rps-14 – Small ribosomal subunit protein uS11 in Neurospora crassa

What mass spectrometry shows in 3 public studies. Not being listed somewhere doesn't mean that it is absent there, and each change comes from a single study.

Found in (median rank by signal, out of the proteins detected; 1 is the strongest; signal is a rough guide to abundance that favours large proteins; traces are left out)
• cultured cells | no. 170 of 3200 (2 studies, 120 to 220)
• conidia | no. 190 of 3600 (1 study)
• mycelium | no. 230 of 3600 (1 study)